Protein content of immortalized human pancreatic ductal epithelial (HPDE) cells (1 to 422 of 2532)

HPDE cells are normal human pancreatic duct epithelial cells immortalized with human papillomavirus E6/E7 genes, widely used as a non-cancerous comparison for pancreatic cancer lines. Unlike the cancer lines in the same study, they were grown in keratinocyte growth medium. Cells were lysed in urea buffer, digested with trypsin and measured by label-free mass spectrometry.

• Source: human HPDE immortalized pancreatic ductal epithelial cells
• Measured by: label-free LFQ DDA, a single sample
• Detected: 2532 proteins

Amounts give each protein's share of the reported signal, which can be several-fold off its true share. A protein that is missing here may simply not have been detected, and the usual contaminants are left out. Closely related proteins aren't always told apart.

Rank	Gene	Accession	Name	Amount (ppm)
1	ACTB	P60709	Actin, cytoplasmic 1	48000
2	GAPDH	P04406	Glyceraldehyde-3-phosphate dehydrogenase	21000
3	ANXA2/ANXA2P2	P07355	Annexin A2	18000
4	FLNA	P21333	Filamin-A	15000
5	PKM	P14618	Pyruvate kinase PKM	15000
6	MYH9	P35579	Myosin-9	14000
7	ENO1	P06733	Alpha-enolase	13000
8	HSP90AA1	P07900	Heat shock protein HSP 90-alpha	13000
9	HSPA8	P11142	Heat shock cognate 71 kDa protein	13000
10	TUBA1B	P68363	Tubulin alpha-1B chain	11000
11	AHNAK	Q09666	Neuroblast differentiation-associated protein AHNAK	11000
12	TUBB4B	P68371	Tubulin beta-4B chain	11000
13	EEF1A1/EEF1A1P5	P68104	Elongation factor 1-alpha 1	9800
14	PPIA	P62937	Peptidyl-prolyl cis-trans isomerase A	9100
15	ALDOA	P04075	Fructose-bisphosphate aldolase A	9000
16	EEF2	P13639	Elongation factor 2	8400
17	PLEC	Q15149	Plectin	8200
18	KRT19	P08727	Keratin, type I cytoskeletal 19	7600
19	LDHA	P00338	L-lactate dehydrogenase A chain	7300
20	FASN	P49327	Fatty acid synthase	7300
21	ACTN4	O43707	Alpha-actinin-4	7100
22	KRT7	P08729	Keratin, type II cytoskeletal 7	6800
23	KRT8	P05787	Keratin, type II cytoskeletal 8	6700
24	HSP90AB1	P08238	Heat shock protein HSP 90-beta	6600
25	PRDX1	Q06830	Peroxiredoxin-1	6000
26	FLNB	O75369	Filamin-B	5900
27	H2AC14/H2AC12/H2AJ/…	Q99878	Histone H2A type 1-J	5700
28	SFN	P31947	14-3-3 protein sigma	5700
29	HNRNPA1/HNRNPA1L2	P09651	Heterogeneous nuclear ribonucleoprotein A1	5600
30	CSE1L	P55060	Exportin-2	5400
31	TPI1	P60174	Triosephosphate isomerase	5300
32	LDHB	P07195	L-lactate dehydrogenase B chain	5300
33	HSPD1	P10809	60 kDa heat shock protein, mitochondrial	5200
34	GSTP1	P09211	Glutathione S-transferase P	5200
35	ANXA1	P04083	Annexin A1	5100
36	TMSB10	P63313	Thymosin beta-10	4900
37	HSPA5	P11021	Endoplasmic reticulum chaperone BiP	4900
38	KRT18	P05783	Keratin, type I cytoskeletal 18	4900
39	HSP90B1	P14625	Endoplasmin	4800
40	EIF4A1	P60842	Eukaryotic initiation factor 4A-I	4800
41	SERPINB5	P36952	Serpin B5	4400
42	HNRNPA2B1	P22626	Heterogeneous nuclear ribonucleoproteins A2/B1	4300
43	YWHAZ	P63104	14-3-3 protein zeta/delta	4200
44	NME2	P22392	Nucleoside diphosphate kinase B	4200
45	NCL	P19338	Nucleolin	4100
46	HSPB1	P04792	Heat shock protein beta-1	4100
47	PFN1	P07737	Profilin-1	4000
48	LMNA	P02545	Prelamin-A/C	3900
49	CLTC	Q00610	Clathrin heavy chain 1	3800
50	HNRNPK	P61978	Heterogeneous nuclear ribonucleoprotein K	3800
51	YWHAE	P62258	14-3-3 protein epsilon	3600
52	EIF5A/EIF5AL1/EIF5A2	P63241	Eukaryotic translation initiation factor 5A-1	3600
53	NPM1	P06748	Nucleophosmin	3600
54	CFL1	P23528	Cofilin-1	3600
55	H2BC9/H2BC18/H2BC13/…	Q93079	Histone H2B type 1-H	3300
56	ACTN1	P12814	Alpha-actinin-1	3300
57	TMSB4X	P62328	Thymosin beta-4	3300
58	PDIA3	P30101	Protein disulfide-isomerase A3	3300
59	PGK1	P00558	Phosphoglycerate kinase 1	3100
60	MSN	P26038	Moesin	3100
61	RPL4	P36578	Large ribosomal subunit protein uL4	3000
62	TPM3	P06753	Tropomyosin alpha-3 chain	3000
63	HNRNPU	Q00839	Heterogeneous nuclear ribonucleoprotein U	2800
64	H4C1	P62805	Histone H4	2700
65	PYGB	P11216	Glycogen phosphorylase, brain form	2700
66	HSPA9	P38646	Stress-70 protein, mitochondrial	2700
67	CALR	P27797	Calreticulin	2600
68	FSCN1	Q16658	Fascin	2600
69	RPLP2	P05387	Large ribosomal subunit protein P2	2600
70	SLC3A2	P08195	Amino acid transporter heavy chain SLC3A2	2500
71	P4HB	P07237	Protein disulfide-isomerase	2500
72	ATP5F1B	P06576	ATP synthase F(1) complex subunit beta, mitochondrial	2500
73	CALM1	E7EMB3	Calmodulin	2400
74	RACK1	P63244	Small ribosomal subunit protein RACK1	2400
75	ITGB4	P16144	Integrin beta-4	2300
76	LGALS1	P09382	Galectin-1	2300
77	RPL6	Q02878	Large ribosomal subunit protein eL6	2300
78	PGAM1	P18669	Phosphoglycerate mutase 1	2300
79	HSPA1A	P08107	Heat shock 70 kDa protein 1A/1B	2200
80	VCP	P55072	Transitional endoplasmic reticulum ATPase	2200
81	RPS12	P25398	Small ribosomal subunit protein eS12	2100
82	RPS8	P62241	Small ribosomal subunit protein eS8	2100
83	YWHAB	P31946	14-3-3 protein beta/alpha	2100
84	AHCY	P23526	Adenosylhomocysteinase	2100
85	S100A2	P29034	Protein S100-A2	2100
86	HNRNPD	Q14103	Heterogeneous nuclear ribonucleoprotein D0	2000
87	MYL6	P60660	Myosin light polypeptide 6	2000
88	CLIC1	O00299	Chloride intracellular channel protein 1	2000
89	CCT2	P78371	T-complex protein 1 subunit beta	2000
90	TKT	P29401	Transketolase	2000
91	EEF1G	P26641	Elongation factor 1-gamma	2000
92	RPSA	P08865	Small ribosomal subunit protein uS2	1900
93	RPL3	P39023	Large ribosomal subunit protein uL3	1900
94	SLC25A5	P05141	ADP/ATP translocase 2	1900
95	CCT8	P50990	T-complex protein 1 subunit theta	1900
96	RPS3A	P61247	Small ribosomal subunit protein eS1	1900
97	YBX1	P67809	Y-box-binding protein 1	1900
98	MDH2	P40926	Malate dehydrogenase, mitochondrial	1800
99	PABPC1	P11940	Polyadenylate-binding protein 1	1800
100	TUFM	P49411	Elongation factor Tu, mitochondrial	1800
101	S100A10	P60903	Protein S100-A10	1800
102	RPL7A	P62424	Large ribosomal subunit protein eL8	1800
103	HNRNPC	P07910	Heterogeneous nuclear ribonucleoproteins C1/C2	1700
104	TUBB	P07437	Tubulin beta chain	1700
105	DYNC1H1	Q14204	Cytoplasmic dynein 1 heavy chain 1	1700
106	RPL12	P30050	Large ribosomal subunit protein uL11	1700
107	RAN	P62826	GTP-binding nuclear protein Ran	1700
108	ACTA1/ACTC1/ACTG2/…	P68133	Actin, alpha skeletal muscle	1700
109	PPIB	P23284	Peptidyl-prolyl cis-trans isomerase B	1700
110	PLS3	P13797	Plastin-3	1700
111	MIF	P14174	Macrophage migration inhibitory factor	1600
112	RPL7	P18124	Large ribosomal subunit protein uL30	1600
113	PDLIM1	O00151	PDZ and LIM domain protein 1	1600
114	CCT3	P49368	T-complex protein 1 subunit gamma	1600
115	DSP	P15924	Desmoplakin	1600
116	DDX5	P17844	Probable ATP-dependent RNA helicase DDX5	1600
117	CCT5	P48643	T-complex protein 1 subunit epsilon	1600
118	RPL10A	P62906	Large ribosomal subunit protein uL1	1600
119	RPS3	P23396	Small ribosomal subunit protein uS3	1600
120	RPLP0/RPLP0P6	P05388	Large ribosomal subunit protein uL10	1600
121	EZR	P15311	Ezrin	1600
122	TCP1	P17987	T-complex protein 1 subunit alpha	1500
123	PA2G4	Q9UQ80	Proliferation-associated protein 2G4	1500
124	HNRNPA3	P51991	Heterogeneous nuclear ribonucleoprotein A3	1500
125	HSPE1	P61604	10 kDa heat shock protein, mitochondrial	1500
126	G6PD	P11413	Glucose-6-phosphate 1-dehydrogenase	1500
127	SPTBN1	Q01082	Spectrin beta chain, non-erythrocytic 1	1500
128	ATP5F1A	P25705	ATP synthase F(1) complex subunit alpha, mitochondrial	1500
129	UBA1	P22314	Ubiquitin-like modifier-activating enzyme 1	1500
130	HNRNPM	P52272	Heterogeneous nuclear ribonucleoprotein M	1500
131	TXN	P10599	Thioredoxin	1400
132	KPNB1	Q14974	Importin subunit beta-1	1400
133	TUBB8	Q3ZCM7	Tubulin beta-8 chain	1400
134	PARK7	Q99497	Parkinson disease protein 7	1400
135	SERPINB2	P05120	Plasminogen activator inhibitor 2	1400
136	RPL5	P46777	Large ribosomal subunit protein uL18	1400
137	RPS4X	P62701	Small ribosomal subunit protein eS4, X isoform	1400
138	SFPQ	P23246	Splicing factor, proline- and glutamine-rich	1400
139	LAMB3	Q13751	Laminin subunit beta-3	1400
140	HNRNPL	P14866	Heterogeneous nuclear ribonucleoprotein L	1300
141	PCBP1	Q15365	Poly(rC)-binding protein 1	1300
142	FABP5	Q01469	Fatty acid-binding protein 5	1300
143	WDR1	O75083	WD repeat-containing protein 1	1300
144	STIP1	P31948	Stress-induced-phosphoprotein 1	1300
145	PRDX6	P30041	Peroxiredoxin-6	1300
146	RPL18	Q07020	Large ribosomal subunit protein eL18	1300
147	S100A6	P06703	Protein S100-A6	1300
148	CAP1	Q01518	Adenylyl cyclase-associated protein 1	1300
149	S100A11	P31949	Protein S100-A11	1300
150	PTBP1	P26599	Polypyrimidine tract-binding protein 1	1300
151	HNRNPH1	P31943	Heterogeneous nuclear ribonucleoprotein H	1200
152	CCT6A	P40227	T-complex protein 1 subunit zeta	1200
153	EPRS1	P07814	Bifunctional glutamate/proline--tRNA ligase	1200
154	RPL13	P26373	Large ribosomal subunit protein eL13	1200
155	CCT7	Q99832	T-complex protein 1 subunit eta	1200
156	ATIC	P31939	Bifunctional purine biosynthesis protein ATIC	1200
157	SET	Q01105	Protein SET	1200
158	RPL27	P61353	Large ribosomal subunit protein eL27	1200
159	GPI	P06744	Glucose-6-phosphate isomerase	1200
160	XRCC6	P12956	X-ray repair cross-complementing protein 6	1200
161	TAGLN2	P37802	Transgelin-2	1200
162	HSPA4	P34932	Heat shock 70 kDa protein 4	1200
163	ANXA3	P12429	Annexin A3	1200
164	FKBP4	Q02790	Peptidyl-prolyl cis-trans isomerase FKBP4	1200
165	SPTAN1	Q13813	Spectrin alpha chain, non-erythrocytic 1	1200
166	PPA1	Q15181	Inorganic pyrophosphatase	1100
167	PDIA4	P13667	Protein disulfide-isomerase A4	1100
168	PTGES3	Q15185	Prostaglandin E synthase 3	1100
169	RPS27A/UBA52/UBB/…	P62979	Ubiquitin-ribosomal protein eS31 fusion protein	1100
170	IQGAP1	P46940	Ras GTPase-activating-like protein IQGAP1	1100
171	EIF4G1	Q04637	Eukaryotic translation initiation factor 4 gamma 1	1100
172	RPS18	P62269	Small ribosomal subunit protein uS13	1100
173	TRIM28	Q13263	Transcription intermediary factor 1-beta	1100
174	SERPINH1	P50454	Serpin H1	1100
175	EIF2S3/EIF2S3B	P41091	Eukaryotic translation initiation factor 2 subunit 3	1100
176	TPM4	P67936	Tropomyosin alpha-4 chain	1100
177	AHNAK2	Q8IVF2	Protein AHNAK2	1100
178	VDAC1	P21796	Non-selective voltage-gated ion channel VDAC1	1100
179	ILF3	Q12906	Interleukin enhancer-binding factor 3	1100
180	DDX39B	Q13838	Spliceosome RNA helicase DDX39B	1100
181	ACLY	P53396	ATP-citrate synthase	1100
182	DHX9	Q08211	ATP-dependent RNA helicase A	1100
183	SYNCRIP	O60506	Heterogeneous nuclear ribonucleoprotein Q	1100
184	RPS2	P15880	Small ribosomal subunit protein uS5	1100
185	PSMD2	Q13200	26S proteasome non-ATPase regulatory subunit 2	1100
186	MTHFD1	P11586	C-1-tetrahydrofolate synthase, cytoplasmic	1000
187	RPL8	P62917	Large ribosomal subunit protein uL2	1000
188	HNRNPF	P52597	Heterogeneous nuclear ribonucleoprotein F	1000
189	RANBP1	P43487	Ran-specific GTPase-activating protein	1000
190	EEF1D	P29692	Elongation factor 1-delta	1000
191	YWHAQ	P27348	14-3-3 protein theta	1000
192	CCT4	P50991	T-complex protein 1 subunit delta	1000
193	RPS9	P46781	Small ribosomal subunit protein uS4	1000
194	PHB1	P35232	Prohibitin 1	1000
195	LIMA1	Q9UHB6	LIM domain and actin-binding protein 1	1000
196	MYL12A/MYL12B	P19105	Myosin regulatory light chain 12A	1000
197	LRPPRC	P42704	Leucine-rich PPR motif-containing protein, mitochondrial	1000
198	LAMC2	Q13753	Laminin subunit gamma-2	990
199	SOD1	P00441	Superoxide dismutase [Cu-Zn]	990
200	EIF6	P56537	Eukaryotic translation initiation factor 6	990
201	ANXA5	P08758	Annexin A5	980
202	ATP1A1	P05023	Sodium/potassium-transporting ATPase subunit alpha-1	980
203	PDIA6	Q15084	Protein disulfide-isomerase A6	970
204	XRCC5	P13010	X-ray repair cross-complementing protein 5	970
205	G3BP1	Q13283	Ras GTPase-activating protein-binding protein 1	970
206	TUBB6	Q9BUF5	Tubulin beta-6 chain	960
207	GANAB	Q14697	Neutral alpha-glucosidase AB	950
208	RPL10	P27635	Large ribosomal subunit protein uL16	940
209	NONO	Q15233	Non-POU domain-containing octamer-binding protein	930
210	HMGB1	P09429	High mobility group protein B1	910
211	PCNA	P12004	Proliferating cell nuclear antigen	910
212	RPS16	P62249	Small ribosomal subunit protein uS9	900
213	RPS25	P62851	Small ribosomal subunit protein eS25	890
214	PRKDC	P78527	DNA-dependent protein kinase catalytic subunit	880
215	ARHGDIA	P52565	Rho GDP-dissociation inhibitor 1	870
216	HINT1	P49773	Adenosine 5'-monophosphoramidase HINT1	860
217	VDAC2	P45880	Non-selective voltage-gated ion channel VDAC2	860
218	S100A14	Q9HCY8	Protein S100-A14	850
219	IMPDH2	P12268	Inosine-5'-monophosphate dehydrogenase 2	850
220	RPS19	P39019	Small ribosomal subunit protein eS19	840
221	SERBP1	Q8NC51	SERPINE1 mRNA-binding protein 1	830
222	TLN1	Q9Y490	Talin-1	830
223	S100A16	Q96FQ6	Protein S100-A16	820
224	VCL	P18206	Vinculin	820
225	PLGRKT	Q9HBL7	Plasminogen receptor (KT)	810
226	SLC7A5	Q01650	Large neutral amino acids transporter small subunit 1	810
227	RPL32	P62910	Large ribosomal subunit protein eL32	800
228	RPS14	P62263	Small ribosomal subunit protein uS11	800
229	THBS1	P07996	Thrombospondin-1	800
230	PCBP2	Q15366	Poly(rC)-binding protein 2	790
231	MATR3	P43243	Matrin-3	790
232	RPS13	P62277	Small ribosomal subunit protein uS15	790
233	RPS11	P62280	Small ribosomal subunit protein uS17	790
234	PHB2	Q99623	Prohibitin-2	790
235	RPL15	P61313	Large ribosomal subunit protein eL15	790
236	GOT2	P00505	Aspartate aminotransferase, mitochondrial	780
237	GART	P22102	Trifunctional purine biosynthetic protein adenosine-3	780
238	CKB	P12277	Creatine kinase B-type	780
239	TARS1	P26639	Threonine--tRNA ligase 1, cytoplasmic	780
240	ITGA6	P23229	Integrin alpha-6	770
241	COTL1	Q14019	Coactosin-like protein	770
242	PSMA1	P25786	Proteasome subunit alpha type-1	760
243	HADHA	P40939	Trifunctional enzyme subunit alpha, mitochondrial	760
244	FKBP1A	P62942	Peptidyl-prolyl cis-trans isomerase FKBP1A	760
245	PPP2R1A	P30153	Serine/threonine-protein phosphatase 2A 65 kDa regulatory subunit A alpha isoform	750
246	MDH1	P40925	Malate dehydrogenase, cytoplasmic	740
247	SND1	Q7KZF4	Staphylococcal nuclease domain-containing protein 1	740
248	RPS15A	P62244	Small ribosomal subunit protein uS8	730
249	TUBB2B	Q9BVA1	Tubulin beta-2B chain	730
250	RPL17	P18621	Large ribosomal subunit protein uL22	720
251	PAICS	P22234	Bifunctional phosphoribosylaminoimidazole carboxylase/phosphoribosylaminoimidazole succinocarboxamide synthetase	720
252	IPO5	O00410	Importin-5	710
253	RPL23A	P62750	Large ribosomal subunit protein uL23	710
254	HMGCS1	Q01581	Hydroxymethylglutaryl-CoA synthase, cytoplasmic	700
255	EIF3A	Q14152	Eukaryotic translation initiation factor 3 subunit A	700
256	LAMA3	Q16787	Laminin subunit alpha-3	700
257	EEF1B2	P24534	Elongation factor 1-beta	700
258	NUDC	Q9Y266	Nuclear migration protein nudC	690
259	SHMT2	P34897	Serine hydroxymethyltransferase, mitochondrial	690
260	SNRPB/SNRPN	P14678	Small nuclear ribonucleoprotein-associated proteins B and B'	690
261	SEPTIN9	Q9UHD8	Septin-9	690
262	KHSRP	Q92945	Far upstream element-binding protein 2	690
263	DDX3X/DDX3Y	O00571	ATP-dependent RNA helicase DDX3X	690
264	DSTN	P60981	Destrin	680
265	TFRC	P02786	Transferrin receptor protein 1	680
266	RPS20	P60866	Small ribosomal subunit protein uS10	670
267	FUS	P35637	RNA-binding protein FUS	670
268	OLA1	Q9NTK5	Obg-like ATPase 1	660
269	PPP1CA	P62136	Serine/threonine-protein phosphatase PP1-alpha catalytic subunit	660
270	RPS27	P42677	Small ribosomal subunit protein eS27	650
271	GDI2	P50395	Rab GDP dissociation inhibitor beta	650
272	PGD	P52209	6-phosphogluconate dehydrogenase, decarboxylating	650
273	RPL11	P62913	Large ribosomal subunit protein uL5	650
274	CTTN	Q14247	Src substrate cortactin	650
275	SQOR	Q9Y6N5	Sulfide:quinone oxidoreductase, mitochondrial	640
276	CAPZB	P47756	F-actin-capping protein subunit beta	640
277	EIF3B	P55884	Eukaryotic translation initiation factor 3 subunit B	640
278	HDGF	P51858	Hepatoma-derived growth factor	640
279	RPS6	P62753	Small ribosomal subunit protein eS6	640
280	NAP1L1	P55209	Nucleosome assembly protein 1-like 1	630
281	CDKN2A	P42771	Cyclin-dependent kinase inhibitor 2A	620
282	FLNC	Q14315	Filamin-C	620
283	RPL30	P62888	Large ribosomal subunit protein eL30	620
284	RPS7	P62081	Small ribosomal subunit protein eS7	620
285	ZYX	Q15942	Zyxin	620
286	TXNDC5	Q8NBS9	Thioredoxin domain-containing protein 5	610
287	CTSD	P07339	Cathepsin D	610
288	CTNNA1	P35221	Catenin alpha-1	610
289	PSMA7	O14818	Proteasome subunit alpha type-7	610
290	RRBP1	Q9P2E9	Ribosome-binding protein 1	610
291	CBR1	P16152	Carbonyl reductase [NADPH] 1	610
292	HNRNPA0	Q13151	Heterogeneous nuclear ribonucleoprotein A0	610
293	RPL31	P62899	Large ribosomal subunit protein eL31	600
294	BASP1	P80723	Brain acid soluble protein 1	600
295	PTMA	P06454	Prothymosin alpha	600
296	RPL9	P32969	Large ribosomal subunit protein uL6	600
297	RPS21	P63220	Small ribosomal subunit protein eS21	590
298	HNRNPAB	Q99729	Heterogeneous nuclear ribonucleoprotein A/B	590
299	RPL27A	P46776	Large ribosomal subunit protein uL15	590
300	SRSF3	P84103	Serine/arginine-rich splicing factor 3	580
301	RBMX	P38159	RNA-binding motif protein, X chromosome	580
302	TALDO1	P37837	Transaldolase	580
303	RPL26L1	Q9UNX3	Ribosomal protein uL24-like	570
304	EGFR	P00533	Epidermal growth factor receptor	570
305	NACA	E9PAV3	Nascent polypeptide-associated complex subunit alpha, muscle-specific form	570
306	RUVBL1	Q9Y265	RuvB-like 1	560
307	CAD	P27708	Multifunctional protein CAD	560
308	TBCA	O75347	Tubulin-specific chaperone A	560
309	FUBP1	Q96AE4	Far upstream element-binding protein 1	560
310	AHSA1	O95433	Activator of 90 kDa heat shock protein ATPase homolog 1	560
311	PRDX3	P30048	Thioredoxin-dependent peroxide reductase, mitochondrial	560
312	PSAT1	Q9Y617	Phosphoserine aminotransferase	550
313	EIF2S1	P05198	Eukaryotic translation initiation factor 2 subunit 1	550
314	AARS1	P49588	Alanine--tRNA ligase, cytoplasmic	550
315	H3C15/H3-4/H3-3A/…	Q71DI3	Histone H3.2	550
316	JPT1	Q9UK76	Jupiter microtubule associated homolog 1	550
317	GSTO1	P78417	Glutathione S-transferase omega-1	550
318	PSMA6	P60900	Proteasome subunit alpha type-6	550
319	CAPZA1	P52907	F-actin-capping protein subunit alpha-1	540
320	CTNND1	O60716	Catenin delta-1	540
321	PSMD11	O00231	26S proteasome non-ATPase regulatory subunit 11	540
322	CANX	P27824	Calnexin	540
323	SEPTIN2	Q15019	Septin-2	530
324	PEBP1	P30086	Phosphatidylethanolamine-binding protein 1	530
325	ANXA8L1	Q5VT79	Annexin A8-like protein 1	530
326	CAPG	P40121	Macrophage-capping protein	520
327	PSMA5	P28066	Proteasome subunit alpha type-5	520
328	RPL36	Q9Y3U8	Large ribosomal subunit protein eL36	520
329	RNH1	P13489	Ribonuclease inhibitor	520
330	LAD1	O00515	Ladinin-1	510
331	KARS1	Q15046	Lysine--tRNA ligase	510
332	RPL35	P42766	Large ribosomal subunit protein uL29	510
333	BSG	P35613	Basigin	510
334	ATPAF1	Q5TC12	ATP synthase mitochondrial F1 complex assembly factor 1	510
335	HDLBP	Q00341	Vigilin	500
336	RAC1/RAC3	P63000	Ras-related C3 botulinum toxin substrate 1	500
337	ACAT2	Q9BWD1	Acetyl-CoA acetyltransferase, cytosolic	500
338	PRDX2	P32119	Peroxiredoxin-2	500
339	RPL24	P83731	Large ribosomal subunit protein eL24	500
340	RTN4	Q9NQC3	Reticulon-4	500
341	RHOA	P61586	Transforming protein RhoA	490
342	STRAP	Q9Y3F4	Serine-threonine kinase receptor-associated protein	490
343	DARS1	P14868	Aspartate--tRNA ligase, cytoplasmic	490
344	RUVBL2	Q9Y230	RuvB-like 2	490
345	RPS26/RPS26P11	P62854	Small ribosomal subunit protein eS26	490
346	LMNB1	P20700	Lamin-B1	480
347	RPL23	P62829	Large ribosomal subunit protein uL14	480
348	DDX1	Q92499	ATP-dependent RNA helicase DDX1	480
349	RPL22	P35268	Large ribosomal subunit protein eL22	480
350	CAND1	Q86VP6	Cullin-associated NEDD8-dissociated protein 1	470
351	CORO1C	Q9ULV4	Coronin-1C	470
352	EIF3I	Q13347	Eukaryotic translation initiation factor 3 subunit I	470
353	CKAP4	Q07065	Cytoskeleton-associated protein 4	470
354	GLUD1/GLUD2	P00367	Glutamate dehydrogenase 1, mitochondrial	470
355	RARS1	P54136	Arginine--tRNA ligase, cytoplasmic	460
356	DDX21	Q9NR30	Nucleolar RNA helicase 2	460
357	EIF3C/EIF3CL	Q99613	Eukaryotic translation initiation factor 3 subunit C	460
358	PSAP	P07602	Prosaposin	460
359	DST	Q03001	Dystonin	450
360	SH3BGRL3	Q9H299	SH3 domain-binding glutamic acid-rich-like protein 3	450
361	FBL	P22087	rRNA 2'-O-methyltransferase fibrillarin	450
362	ILF2	Q12905	Interleukin enhancer-binding factor 2	450
363	H1-2	P16403	Histone H1.2	450
364	JUP	P14923	Junction plakoglobin	450
365	IARS1	P41252	Isoleucine--tRNA ligase, cytoplasmic	450
366	HADHB	P55084	Trifunctional enzyme subunit beta, mitochondrial	450
367	LGALS3	P17931	Galectin-3	440
368	CS	O75390	Citrate synthase, mitochondrial	440
369	CNN2	Q99439	Calponin-2	440
370	PSMB1	P20618	Proteasome subunit beta type-1	440
371	ANP32A	P39687	Acidic leucine-rich nuclear phosphoprotein 32 family member A	440
372	NDRG1	Q92597	Protein NDRG1	440
373	ADH5	P11766	Alcohol dehydrogenase class-3	440
374	TUBA1C	Q9BQE3	Tubulin alpha-1C chain	440
375	RPL19	P84098	Large ribosomal subunit protein eL19	440
376	RPL28	P46779	Large ribosomal subunit protein eL28	440
377	EIF2S2	P20042	Eukaryotic translation initiation factor 2 subunit 2	440
378	SNRPD2	P62316	Small nuclear ribonucleoprotein Sm D2	440
379	ARCN1	P48444	Coatomer subunit delta	440
380	RAB7A	P51149	Ras-related protein Rab-7a	440
381	RPLP1	P05386	Large ribosomal subunit protein P1	440
382	ST13/ST13P4/ST13P5	P50502	Hsc70-interacting protein	440
383	RPL21	P46778	Large ribosomal subunit protein eL21	430
384	SSB	P05455	Lupus La protein	430
385	GLO1	Q04760	Lactoylglutathione lyase	430
386	PSMC1	P62191	26S proteasome regulatory subunit 4	430
387	YWHAG	P61981	14-3-3 protein gamma	430
388	PRMT1	Q99873	Protein arginine N-methyltransferase 1	430
389	PRDX5	P30044	Peroxiredoxin-5, mitochondrial	430
390	PLIN3	O60664	Perilipin-3	430
391	FGFBP1	Q14512	Fibroblast growth factor-binding protein 1	430
392	ACAD9	Q9H845	Complex I assembly factor ACAD9, mitochondrial	420
393	RPL14	P50914	Large ribosomal subunit protein eL14	420
394	TRIM29	Q14134	Tripartite motif-containing protein 29	420
395	ACTR2	P61160	Actin-related protein 2	420
396	CAPNS1	P04632	Calpain small subunit 1	420
397	STAT1	P42224	Signal transducer and activator of transcription 1-alpha/beta	420
398	YARS1	P54577	Tyrosine--tRNA ligase, cytoplasmic	420
399	PSMA3	P25788	Proteasome subunit alpha type-3	410
400	UPP1	Q16831	Uridine phosphorylase 1	410
401	SRSF1	Q07955	Serine/arginine-rich splicing factor 1	410
402	CAV1	Q03135	Caveolin-1	410
403	TUBA4A	P68366	Tubulin alpha-4A chain	410
404	PRKCSH	P14314	Glucosidase 2 subunit beta	410
405	RPS28	P62857	Small ribosomal subunit protein eS28	410
406	ITGB1	P05556	Integrin beta-1	410
407	RCC2	Q9P258	Protein RCC2	410
408	EIF4H	Q15056	Eukaryotic translation initiation factor 4H	410
409	TRAP1	Q12931	Heat shock protein 75 kDa, mitochondrial	410
410	RPN1	P04843	Dolichyl-diphosphooligosaccharide--protein glycosyltransferase subunit 1	410
411	UPF1	Q92900	Regulator of nonsense transcripts 1	410
412	CD59	P13987	CD59 glycoprotein	400
413	MT2A/MT1M/MT1G	P02795	Metallothionein-2	400
414	TRIP6	Q15654	Thyroid receptor-interacting protein 6	400
415	LTA4H	P09960	Leukotriene A-4 hydrolase	400
416	HMGB3	O15347	High mobility group protein B3	400
417	ERH	P84090	Enhancer of rudimentary homolog	400
418	SQSTM1	Q13501	Sequestosome-1	400
419	IMMT	Q16891	MICOS complex subunit MIC60	400
420	COPB1	P53618	Coatomer subunit beta	400
421	XPO1	O14980	Exportin-1	400
422	WARS1	P23381	Tryptophan--tRNA ligase, cytoplasmic	400

Cytoskeletal proteins, glycolytic enzymes and chaperones dominate, with ductal keratins KRT19, KRT7, KRT8 and KRT18 also well represented. The epithelial markers 14-3-3 sigma (SFN) and maspin (SERPINB5) are among the abundant proteins; the keratinocyte-type culture medium may shape some of this profile.